**Staphylococcus aureus SAUSA300_2542, Putative long chain fatty acid-CoA ligase VraA**

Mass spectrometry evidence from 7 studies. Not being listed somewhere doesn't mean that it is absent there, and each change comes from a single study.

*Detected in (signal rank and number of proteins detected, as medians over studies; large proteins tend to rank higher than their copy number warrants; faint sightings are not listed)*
cultured cells  #330 of 1400 (7 studies, 220 to 440)

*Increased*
Staphylococcus aureus USA300 JE2 cultures in BHI broth; cefazolin (16 µg/mL) vs untreated: 1.6x (n=3)

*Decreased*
secreted proteins from Staphylococcus aureus USA300 LAC cultures grown in TSB; 6 h vs 3 h of growth: 1.9x (n=4)